Title: ATP synthase subunit delta (atpH) in Escherichia coli [P0ABA4]

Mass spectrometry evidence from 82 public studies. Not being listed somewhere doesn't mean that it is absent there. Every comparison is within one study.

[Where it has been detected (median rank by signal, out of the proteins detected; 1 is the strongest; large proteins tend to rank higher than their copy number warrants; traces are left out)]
* bdelloplasts (Escherichia coli with Bdellovibrio bacteriovorus)	rank 130 of 670 (1 study)
* cultured cells (Escherichia coli with Escherichia phage hildybeyeler)	rank 290 of 2400 (1 study)
* cultured cells (Escherichia coli with Eggerthella lenta)	rank 260 of 1300 (1 study)
* cultured cells (Escherichia coli with Escherichia virus T7)	rank 380 of 2700 (1 study)
* cultured cells (Escherichia coli with Piromyces finnis)	rank 290 of 1600 (1 study)
* adhered cells	rank 240 of 1000 (1 study)
* cultured cells	rank 370 of 1600 (69 studies, middle half 220 to 500)
* biofilm	rank 420 of 2100 (2 studies, 410 to 430)

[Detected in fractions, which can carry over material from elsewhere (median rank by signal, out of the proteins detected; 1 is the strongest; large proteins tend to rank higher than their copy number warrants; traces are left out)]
* cultured cells, Tris/Triton X-100-soluble fraction	rank 35 of 820 (1 study)
* cultured cells, insoluble fraction	rank 110 of 1900 (3 studies, 73 to 290)
* cultured cells, inclusion bodies	rank 100 of 1100 (1 study)
* cultured cells, membrane vesicles, gradient fraction 5	rank 130 of 2000 (1 study)
* cultured cells, membrane vesicles, gradient fraction 3	rank 120 of 1600 (1 study)
* cultured cells, membrane vesicles, gradient fraction 4	rank 140 of 2000 (1 study)
* cultured cells, 40S particles	rank 120 of 1000 (1 study)
* cultured cells, 50S ribosomal particles	rank 120 of 860 (1 study)
* cultured cells, Tris/SDS-soluble fraction	rank 110 of 650 (1 study)
* cultured cells, membranes	rank 190 of 1600 (2 studies, 130 to 240)
* cultured cells, membrane vesicles, gradient fraction 6	rank 210 of 2000 (1 study)
* cultured cells, 30S ribosomal particles	rank 170 of 1000 (1 study)
* cultured cells, membrane vesicles, gradient fraction 7	rank 270 of 2000 (1 study)
* cultured cells, soluble fraction	rank 310 of 2100 (1 study)
* cultured cells, 20S particles	rank 230 of 1100 (1 study)
* cultured cells, soluble high molecular weight fraction	rank 310 of 1800 (1 study)
* cultured cells, membrane vesicles, gradient fraction 8	rank 380 of 2000 (1 study)

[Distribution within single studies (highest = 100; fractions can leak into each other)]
* fractions of cultured cells: membrane vesicles, gradient fraction 3 100, membrane vesicles, gradient fraction 4 99, membrane vesicles, gradient fraction 2 94, membrane vesicles, gradient fraction 5 90, down to membrane vesicles 32
* fractions of cultured cells: Tris/Triton X-100-soluble fraction 100, Tris/SDS-soluble fraction 32, Tris-soluble fraction 1

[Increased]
* Escherichia coli K-12 cells growing in LB | 90 min outgrowth vs stationary phase (0 min) | 4.4-fold (n=2)
* Escherichia coli K-12 MG1655 cultures | 5x rnpA49 amplification vs rnpA49 parent, both at 30 C | 1.4-fold (n=2)
* Escherichia coli K-12 MG1655 cultures | 5x rnpA49 amplification vs rnpA49 parent, both at 40 C | 1.3-fold (n=2)
* Escherichia coli BW25113 cells grown in Mueller Hinton broth, stationary phase | tolC ybjP double deletion vs wild type, stationary phase | 1.6-fold (n=3)

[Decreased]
* 20S particles from sucrose gradients of Escherichia coli K-12 cells vs 30S ribosomal particles from sucrose gradients of Escherichia coli K-12 cells | 20S particles vs 30S particles, both in rneΔMTS strain | 2-fold (n=3)
* Escherichia coli K-12 DH5α cells grown in M9LB medium | early stationary phase vs exponential phase | 1.5-fold (n=3)
* OOPS interphase (protein-RNA adducts) from UV-cross-linked Escherichia coli K-12 DH5α cells grown in M9LB medium | early stationary phase vs exponential phase | 1.6-fold (n=3)

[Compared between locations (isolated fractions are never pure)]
* Escherichia coli K-12 MG1655 cells grown in LB to early stationary phase | Tris/Triton X-100-soluble fraction vs Tris-soluble fraction | 250-fold higher (n=3)
* Escherichia coli K-12 MG1655 cells grown in LB to early stationary phase | Tris/SDS-soluble fraction vs Tris-soluble fraction | 44-fold higher (n=3)
* Escherichia coli cultured cells | outer membrane vesicles vs parent whole bacteria | 2.6-fold higher (n=3)